Rattus norvegicus Gulp1 (PTB domain-containing engulfment adapter protein 1) [Q5PQS4]

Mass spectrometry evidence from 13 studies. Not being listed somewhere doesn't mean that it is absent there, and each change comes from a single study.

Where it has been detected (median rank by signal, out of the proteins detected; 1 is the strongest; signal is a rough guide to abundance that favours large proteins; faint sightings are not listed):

- heart ventricle — #260 of 2100 (1 study)
- bone marrow mesenchymal stromal cells — #1800 of 7300 (1 study)
- lateral septum — #1900 of 3800 (1 study)
- lung — #2700 of 6400 (2 studies, 1900 to 3600)
- spinal cord — #3000 of 6600 (3 studies, 2300 to 3500)
- primitive heart tube — #3100 of 7100 (1 study)
- neurointermediate lobe of pituitary — #3600 of 7400 (2 studies, 3500 to 3600)
- heart primordium — #3900 of 7200 (1 study)
- INS-1E cells — #5100 of 10000 (1 study)
- heart — #4400 of 6700 (1 study)

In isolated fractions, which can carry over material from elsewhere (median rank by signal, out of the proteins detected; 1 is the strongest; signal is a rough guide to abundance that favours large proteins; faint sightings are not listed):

- INS-1E cells, nucleus — #2000 of 9300 (1 study)

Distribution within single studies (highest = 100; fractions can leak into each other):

- fractions of INS-1E cells: nucleus 100, whole 17, membranes 14, cytoplasm 4

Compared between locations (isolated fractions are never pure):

- Rattus norvegicus INS-1E cells | cytoplasm vs total lysate | 5.1x lower (n=3)
- Rattus norvegicus INS-1E cells | nucleus vs total lysate | 5.3x higher (n=3)